# Topical cligosiban and protein levels in imiquimod-inflamed mouse back skin

Mice received imiquimod cream on the back for a week to induce psoriasis-like dermatitis. From day 3 they were also treated either with cligosiban gel or with vehicle gel. Cligosiban is a selective antagonist of the oxytocin receptor (OXTR), a G-protein-coupled receptor that is also expressed in skin.

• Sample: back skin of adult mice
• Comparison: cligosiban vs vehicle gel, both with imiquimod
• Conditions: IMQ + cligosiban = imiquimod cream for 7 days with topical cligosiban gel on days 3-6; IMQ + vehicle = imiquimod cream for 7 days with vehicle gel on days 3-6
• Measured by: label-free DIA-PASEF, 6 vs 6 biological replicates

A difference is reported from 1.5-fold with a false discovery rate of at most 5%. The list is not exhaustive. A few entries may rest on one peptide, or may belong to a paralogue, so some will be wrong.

Of 7165 proteins compared, 106 were higher and 196 lower in “IMQ + cligosiban” than in “IMQ + vehicle”.

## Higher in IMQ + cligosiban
Krt19 [P19001]: 6.1-fold, 2/2 agree; Ca6 [P18761]: 3-fold, 6/6 agree; Asprv1 [Q09PK2]: 2.8-fold, 6/6 agree; Alox12e [P55249]: 2.8-fold, 6/6 agree; Mppe1 [Q80XL7]: 2.7-fold, 5/5 agree; Loricrin [P18165]: 2.5-fold, 6/6 agree; Cyp2e1 [Q05421]: 2.3-fold, 6/6 agree; Tspo [P50637]: 2.3-fold, 6/6 agree; Rbp7 [Q9EPC5]: 2.2-fold, 5/5 agree; Snx29 [Q9D3S3]: 2.2-fold, 6/6 agree; Pias2 [Q8C5D8]: 2.1-fold, 6/6 agree; Hoxa6 [P09092]: 2-fold, 6/6 agree; Serpina12 [Q7TMF5]: 2-fold, 6/6 agree; Plxdc1 [Q91ZV7]: 2-fold, 6/6 agree; Bbox1 [Q924Y0]: 2-fold, 6/6 agree; Cadm4 [Q8R464]: 2-fold, 6/6 agree; Ccl27 [Q9Z1X0]: 1.9-fold, 6/6 agree; Rps6ka6 [Q7TPS0]: 1.9-fold, 6/6 agree; Clca3a1 [Q9QX15]: 1.8-fold, 6/6 agree; Krt10 [P02535]: 1.8-fold, 6/6 agree; Idua [P48441]: 1.8-fold, 6/6 agree; Tlk1 [Q8C0V0]: 1.8-fold, 6/6 agree; Pdcd4 [Q61823]: 1.8-fold, 6/6 agree; Slc2a4 [P14142]: 1.8-fold, 6/6 agree; Cyp2b19 [O55071]: 1.8-fold, 6/6 agree; Dusp23 [Q6NT99]: 1.8-fold, 5/5 agree; Cryzl2 [Q3UNZ8]: 1.8-fold, 6/6 agree; Pc [Q05920]: 1.8-fold, 6/6 agree; Cst3 [P21460]: 1.8-fold, 6/6 agree; Scara5 [Q8K299]: 1.7-fold, 6/6 agree.
Dsg1a [Q61495]: 1.7-fold, 6/6 agree; Acss3 [Q14DH7]: 1.7-fold, 6/6 agree; Flg [P11088]: 1.7-fold, 6/6 agree; Tns4 [Q8BZ33]: 1.7-fold, 6/6 agree; Cilp [Q66K08]: 1.7-fold, 6/6 agree; Lrrc8b [Q5DU41]: 1.7-fold, 6/6 agree; Ly6g6e [Q8K1T6]: 1.7-fold, 6/6 agree; Fhl5 [Q9WTX7]: 1.7-fold, 6/6 agree; Arpp19 [P56212]: 1.7-fold, 6/6 agree; Fyn [P39688]: 1.7-fold, 6/6 agree; Cfd [P03953]: 1.7-fold, 6/6 agree; Celsr2 [Q9R0M0]: 1.7-fold, 6/6 agree; Psapl1 [Q8C1C1]: 1.7-fold, 6/6 agree; Cd81 [P35762]: 1.7-fold, 6/6 agree; Actn3 [O88990]: 1.7-fold, 6/6 agree; Camk2a [P11798]: 1.7-fold, 6/6 agree; Sspn [Q62147]: 1.6-fold, 6/6 agree; Nfix [P70257]: 1.6-fold, 6/6 agree; Scn1b [P97952]: 1.6-fold, 5/5 agree; Yod1 [Q8CB27]: 1.6-fold, 6/6 agree; Ampd1 [Q3V1D3]: 1.6-fold, 6/6 agree; Fasn [P19096]: 1.6-fold, 6/6 agree; Cyp2b10 [P12791]: 1.6-fold, 6/6 agree; Prkca [P20444]: 1.6-fold, 6/6 agree; Coq10b [Q3THF9]: 1.6-fold, 6/6 agree; Trpv4 [Q9EPK8]: 1.6-fold, 6/6 agree; Ces1f [Q91WU0]: 1.6-fold, 6/6 agree; Xirp1 [O70373]: 1.6-fold, 6/6 agree; Plin1 [Q8CGN5]: 1.6-fold, 5/6 agree; Actg2 [P63268]: 1.6-fold, 6/6 agree.
Casq1 [O09165]: 1.6-fold, 6/6 agree; Tspan8 [Q8R3G9]: 1.6-fold, 6/6 agree; Clca2 [Q8BG22]: 1.6-fold, 6/6 agree; Epha4 [Q03137]: 1.6-fold, 6/6 agree; Serpinb12 [Q9D7P9]: 1.6-fold, 6/6 agree; Cadm3 [Q99N28]: 1.6-fold, 6/6 agree; Btnl9 [Q8BJE2]: 1.6-fold, 6/6 agree; Znrf2 [Q71FD5]: 1.6-fold, 6/6 agree; Sperm motility kinase X (Q8C0X8): 1.6-fold, 4/4 agree; Ivl [P48997]: 1.6-fold, 6/6 agree; Ephx2 [P34914]: 1.6-fold, 6/6 agree; Mboat2 [Q8R3I2]: 1.6-fold, 6/6 agree; Itga8 [A2ARA8]: 1.6-fold, 6/6 agree; Cadm1 [Q8R5M8]: 1.6-fold, 6/6 agree; Znf706 [Q9D115]: 1.6-fold, 6/6 agree; Sbspon [Q3UPR9]: 1.6-fold, 6/6 agree; Cdk16 [Q04735]: 1.6-fold, 6/6 agree; Krt1 [P04104]: 1.6-fold, 6/6 agree; Arsa [P50428]: 1.6-fold, 6/6 agree; Ctc1 [Q5SUQ9]: 1.6-fold, 6/6 agree; Clec3b [P43025]: 1.6-fold, 6/6 agree; Sbsn [Q8CIT9]: 1.6-fold, 6/6 agree; Trdn [E9Q9K5]: 1.6-fold, 6/6 agree; Mfap4 [Q9D1H9]: 1.6-fold, 6/6 agree; Heph [Q9Z0Z4]: 1.6-fold, 6/6 agree; Slc26a2 [Q62273]: 1.6-fold, 6/6 agree; Osbpl1a [Q91XL9]: 1.6-fold, 6/6 agree; Cryab [P23927]: 1.5-fold, 6/6 agree; Ces1d [Q8VCT4]: 1.5-fold, 6/6 agree; Prx [O55103]: 1.5-fold, 6/6 agree.
Mab21l4 [Q8CEZ4]: 1.5-fold, 6/6 agree; Tmc7 [Q8C428]: 1.5-fold, 5/5 agree; Slc27a1 [Q60714]: 1.5-fold, 6/6 agree; Mtnd4 [P03911]: 1.5-fold, 6/6 agree; Aox1 [O54754]: 1.5-fold, 6/6 agree; Ccdc61 [Q3UJV1]: 1.5-fold, 4/4 agree; Lrrc15 [Q80X72]: 1.5-fold, 6/6 agree; Aldh6a1 [Q9EQ20]: 1.5-fold, 6/6 agree; Abcc9 [P70170]: 1.5-fold, 6/6 agree; Susd2 [Q9DBX3]: 1.5-fold, 6/6 agree; Ncam1 [P13595]: 1.5-fold, 6/6 agree; Dhrs7c [Q8CHS7]: 1.5-fold, 5/6 agree; Ptn [P63089]: 1.5-fold, 6/6 agree; Nlrp10 [Q8CCN1]: 1.5-fold, 6/6 agree; Eno2 [P17183]: 1.5-fold, 6/6 agree; Sgcb [P82349]: 1.5-fold, 6/6 agree.

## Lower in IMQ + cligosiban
Ngp [O08692]: 20-fold, 6/6 agree; Camp [P51437]: 17-fold, 6/6 agree; Pglyrp1 [O88593]: 17-fold, 6/6 agree; Mmp9 [P41245]: 13-fold, 6/6 agree; Ltf [P08071]: 13-fold, 6/6 agree; Mpo [P11247]: 12-fold, 6/6 agree; Ctsg [P28293]: 12-fold, 6/6 agree; Chil3 [O35744]: 11-fold, 6/6 agree; Lcn2 [P11672]: 11-fold, 6/6 agree; Prtn3 [Q61096]: 11-fold, 6/6 agree; Retnlg [Q8K426]: 10-fold, 6/6 agree; Elane [Q3UP87]: 9.5-fold, 5/5 agree; Cd177 [Q8R2S8]: 8.5-fold, 6/6 agree; Krt77 [Q6IFZ6]: 6.6-fold, 6/6 agree; Alox8 [O35936]: 6.3-fold, 6/6 agree; Olfm4 [Q3UZZ4]: 5.8-fold, 6/6 agree; Uox [P25688]: 4.3-fold, 6/6 agree; Lyz2 [P08905]: 4.3-fold, 6/6 agree; Pram1 [Q6BCL1]: 3.7-fold, 2/2 agree; Padi4 [Q9Z183]: 3.6-fold, 6/6 agree; Prss22 [Q9ER10]: 3.6-fold, 6/6 agree.
Phf21a [Q6ZPK0]: 3.6-fold, 3/3 agree; Slc2a3 [P32037]: 3.6-fold, 6/6 agree; Sprr2d [O70555]: 3.4-fold, 6/6 agree; Defb3 [Q9WTL0]: 3.2-fold, 6/6 agree; Saa1 [P05366]: 3.2-fold, 4/4 agree; Slc7a11 [Q9WTR6]: 3.2-fold, 6/6 agree; Pla2g4d [Q50L43]: 3.2-fold, 6/6 agree; Gca [Q8VC88]: 3.2-fold, 6/6 agree; Mindy2 [Q6PDI6]: 3.1-fold, 2/2 agree; Plet1 [Q8VEN2]: 3.1-fold, 4/4 agree; Pla2g4b [P0C871]: 2.9-fold, 6/6 agree; Il1a [P01582]: 2.8-fold, 6/6 agree; Saa3 [P04918]: 2.7-fold, 4/4 agree; Lilrb4a [Q64281]: 2.7-fold, 3/3 agree; S100a8 [P27005]: 2.7-fold, 6/6 agree; Ncf4 [P97369]: 2.7-fold, 6/6 agree; Clec12a [Q504P2]: 2.6-fold, 6/6 agree; Gjb2 [Q00977]: 2.6-fold, 6/6 agree; Lbp [Q61805]: 2.6-fold, 6/6 agree; S100a9 [P31725]: 2.6-fold, 6/6 agree; Alox5ap [P30355]: 2.6-fold, 6/6 agree.
Mcpt8 [P43430]: 2.6-fold, 5/5 agree; Mmp8 [O70138]: 2.5-fold, 4/4 agree; Sprr2f [O70557]: 2.4-fold, 2/2 agree; Entpd7 [Q3TCT4]: 2.4-fold, 5/5 agree; Serpina3b [Q8BYY9]: 2.4-fold, 4/4 agree; Hk3 [Q3TRM8]: 2.3-fold, 6/6 agree; Tmsb4x [P20065]: 2.3-fold, 6/6 agree; Hephl1 [Q3V1H3]: 2.3-fold, 6/6 agree; Rac2 [Q05144]: 2.3-fold, 6/6 agree; Abcb9 [Q9JJ59]: 2.2-fold, 6/6 agree; Cyba [Q61462]: 2.2-fold, 6/6 agree; Ncf2 [O70145]: 2.2-fold, 6/6 agree; Slc5a1 [Q8C3K6]: 2.2-fold, 6/6 agree; Dsc2 [P55292]: 2.2-fold, 6/6 agree; Lpo [Q5SW46]: 2.2-fold, 6/6 agree; Ireb2 [Q811J3]: 2.2-fold, 6/6 agree; Oas3 [Q8VI93]: 2.1-fold, 6/6 agree; Stfa2 [P35174]: 2.1-fold, 6/6 agree; Slpi [P97430]: 2.1-fold, 5/5 agree; Arg1 [Q61176]: 2.1-fold, 6/6 agree; Fchsd1 [Q6PFY1]: 2.1-fold, 6/6 agree.
Sbno2 [Q7TNB8]: 2.1-fold, 2/2 agree; Prss27 [Q8BJR6]: 2.1-fold, 6/6 agree; Hmgcr [Q01237]: 2-fold, 6/6 agree; Iqch [Q9D2K4]: 2-fold, 6/6 agree; Dhrs9 [Q58NB6]: 2-fold, 6/6 agree; Tnfaip2 [Q61333]: 2-fold, 6/6 agree; Ncf1 [Q09014]: 2-fold, 6/6 agree; Cyp26b1 [Q811W2]: 2-fold, 6/6 agree; Gk [Q64516]: 2-fold, 6/6 agree; Serpina3f [Q80X76]: 2-fold, 6/6 agree; Ifrd1 [P19182]: 2-fold, 6/6 agree; C5ar1 [P30993]: 1.9-fold, 5/5 agree; Pla2g4e [Q50L42]: 1.9-fold, 6/6 agree; Stap1 [Q9JM90]: 1.9-fold, 6/6 agree; Plaur [P35456]: 1.9-fold, 6/6 agree; Pfkfb4 [Q6DTY7]: 1.9-fold, 5/5 agree; Pstpip2 [Q99M15]: 1.9-fold, 5/5 agree; Fpr2 [O88536]: 1.9-fold, 6/6 agree; Mt2 [P02798]: 1.9-fold, 5/5 agree; Il33 [Q8BVZ5]: 1.9-fold, 4/4 agree; Rnase2b [O35292]: 1.9-fold, 6/6 agree.
Tnc [Q80YX1]: 1.9-fold, 6/6 agree; Far1 [Q922J9]: 1.9-fold, 6/6 agree; Cybb [Q61093]: 1.8-fold, 6/6 agree; Ifitm2 [Q99J93]: 1.8-fold, 6/6 agree; Epha2 [Q03145]: 1.8-fold, 6/6 agree; Il36g [Q8R460]: 1.8-fold, 6/6 agree; Chi3l1 [Q61362]: 1.8-fold, 6/6 agree; Fosl2 [P47930]: 1.8-fold, 6/6 agree; Napsa [O09043]: 1.8-fold, 6/6 agree; Col4a3 [Q9QZS0]: 1.8-fold, 5/5 agree; Il1rn [P25085]: 1.8-fold, 6/6 agree; Coro1a [O89053]: 1.8-fold, 6/6 agree; Gmfg [Q9ERL7]: 1.8-fold, 6/6 agree; Cxcl13 [O55038]: 1.8-fold, 3/3 agree; Fgb [Q8K0E8]: 1.8-fold, 6/6 agree; Fga [E9PV24]: 1.8-fold, 6/6 agree; Fgg [Q8VCM7]: 1.8-fold, 6/6 agree; Lsp1 [P19973]: 1.8-fold, 6/6 agree; Hp [Q61646]: 1.8-fold, 6/6 agree; Hmgcs1 [Q8JZK9]: 1.7-fold, 6/6 agree; Fdft1 [P53798]: 1.7-fold, 6/6 agree.
Apobr [Q8VBT6]: 1.7-fold, 6/6 agree; Tlr1 [Q9EPQ1]: 1.7-fold, 6/6 agree; Syngr2 [O55101]: 1.7-fold, 6/6 agree; Sprr2h [O70559]: 1.7-fold, 2/2 agree; Pla2g7 [Q60963]: 1.7-fold, 6/6 agree; Grpel2 [O88396]: 1.7-fold, 5/5 agree; Sdr9c7 [Q8K3P0]: 1.7-fold, 6/6 agree; Cyp51a1 [Q8K0C4]: 1.7-fold, 6/6 agree; Crispld2 [Q8BZQ2]: 1.7-fold, 6/6 agree; Sprr1a [Q62266]: 1.7-fold, 5/5 agree; Acp7 [Q8BX37]: 1.7-fold, 6/6 agree; Aldh1a3 [Q9JHW9]: 1.7-fold, 5/6 agree; Dok3 [Q9QZK7]: 1.7-fold, 6/6 agree; Epn3 [Q91W69]: 1.7-fold, 6/6 agree; Pzp [Q61838]: 1.7-fold, 6/6 agree; Gsdme [Q9Z2D3]: 1.7-fold, 6/6 agree; Sqle [P52019]: 1.7-fold, 6/6 agree; Actbl2 [Q8BFZ3]: 1.7-fold, 6/6 agree; Sting1 [Q3TBT3]: 1.7-fold, 6/6 agree; Csta [P56567]: 1.7-fold, 6/6 agree; Osmr [O70458]: 1.7-fold, 6/6 agree.
Junb [P09450]: 1.7-fold, 6/6 agree; Ldlr [P35951]: 1.7-fold, 6/6 agree; Alox12b [O70582]: 1.7-fold, 6/6 agree; Lrrc25 [Q8K1T1]: 1.7-fold, 6/6 agree; Fgfbp1 [O70514]: 1.7-fold, 6/6 agree; Itgb2 [P11835]: 1.7-fold, 6/6 agree; Limd2 [Q8BGB5]: 1.7-fold, 6/6 agree; Arrb2 [Q91YI4]: 1.7-fold, 6/6 agree; Kpna2 [P52293]: 1.7-fold, 6/6 agree; Gpld1 [O70362]: 1.7-fold, 6/6 agree; Ppif [Q99KR7]: 1.6-fold, 6/6 agree; Cyp7b1 [Q60991]: 1.6-fold, 6/6 agree; Gch1 [Q05915]: 1.6-fold, 4/4 agree; Nudt1 [P53368]: 1.6-fold, 6/6 agree; Spi1 [P17433]: 1.6-fold, 6/6 agree; Marcks [P26645]: 1.6-fold, 6/6 agree; Lcp2 [Q60787]: 1.6-fold, 6/6 agree; Efhd2 [Q9D8Y0]: 1.6-fold, 6/6 agree; Pik3cg [Q9JHG7]: 1.6-fold, 6/6 agree; Plau [P06869]: 1.6-fold, 6/6 agree; Fgr [P14234]: 1.6-fold, 6/6 agree.
Ikbke [Q9R0T8]: 1.6-fold, 6/6 agree; Arhgap30 [Q640N3]: 1.6-fold, 6/6 agree; Nipal4 [Q8BZF2]: 1.6-fold, 6/6 agree; Fcer1g [P20491]: 1.6-fold, 6/6 agree; C3 [P01027]: 1.6-fold, 6/6 agree; Adgre1 [Q61549]: 1.6-fold, 6/6 agree; Rnf13 [O54965]: 1.6-fold, 3/3 agree; Aldh3b1 [Q80VQ0]: 1.6-fold, 6/6 agree; Bnip3l [Q9Z2F7]: 1.6-fold, 4/4 agree; Cyfip2 [Q5SQX6]: 1.6-fold, 6/6 agree; Fdps [Q920E5]: 1.6-fold, 6/6 agree; Hck [P08103]: 1.6-fold, 6/6 agree; Itih4 [A6X935]: 1.6-fold, 6/6 agree; Cfb [P04186]: 1.6-fold, 6/6 agree; Ptpn6 [P29351]: 1.6-fold, 6/6 agree; Cdk1 [P11440]: 1.6-fold, 6/6 agree; Tgm1 [Q9JLF6]: 1.6-fold, 6/6 agree; Ubl3 [Q9Z2M6]: 1.6-fold, 6/6 agree; Bin2 [D3Z6Q9]: 1.6-fold, 6/6 agree; Krt17 [Q9QWL7]: 1.6-fold, 6/6 agree; Tpm3 [P21107]: 1.6-fold, 6/6 agree.
Ccdc88b [Q4QRL3]: 1.6-fold, 6/6 agree; Sc5d [O88822]: 1.6-fold, 6/6 agree; Lcp1 [Q61233]: 1.6-fold, 6/6 agree; Skap2 [Q3UND0]: 1.6-fold, 6/6 agree; Larp4 [Q8BWW4]: 1.6-fold, 6/6 agree; Cyrib [Q921M7]: 1.5-fold, 6/6 agree; Naa40 [Q8VE10]: 1.5-fold, 5/5 agree; Cotl1 [Q9CQI6]: 1.5-fold, 6/6 agree; Hcls1 [P49710]: 1.5-fold, 6/6 agree; Itih1 [Q61702]: 1.5-fold, 6/6 agree; Slc28a2 [O88627]: 1.5-fold, 6/6 agree; Pstpip1 [P97814]: 1.5-fold, 6/6 agree; Rassf2 [Q8BMS9]: 1.5-fold, 6/6 agree; Il16 [O54824]: 1.5-fold, 6/6 agree; Apbb1ip [Q8R5A3]: 1.5-fold, 6/6 agree; Itgam [P05555]: 1.5-fold, 6/6 agree; Nadk [P58058]: 1.5-fold, 6/6 agree; Kifc3 [O35231]: 1.5-fold, 5/6 agree; Evi2b [Q8VD58]: 1.5-fold, 6/6 agree; Myo1f [P70248]: 1.5-fold, 6/6 agree; Trex2 [Q9R1A9]: 1.5-fold, 6/6 agree.
B4galnt1 [Q09200]: 1.5-fold, 6/6 agree; Sptlc2 [P97363]: 1.5-fold, 6/6 agree; Adgre5 [Q9Z0M6]: 1.5-fold, 6/6 agree; Stmn1 [P54227]: 1.5-fold, 6/6 agree; Was [P70315]: 1.5-fold, 6/6 agree; Mal2 [Q8BI08]: 1.5-fold, 6/6 agree; Ddx56 [Q9D0R4]: 1.5-fold, 6/6 agree.

The largest decreases are neutrophil proteins (Ngp, Camp, Pglyrp1, Mmp9, Ltf, Mpo, Elane, Cd177), pointing to reduced neutrophil infiltration of the inflamed skin. Cornified-envelope and differentiation proteins such as loricrin and Krt10 are modestly higher. Skeletal muscle proteins such as Myh4 may come from variable inclusion of the panniculus carnosus muscle layer.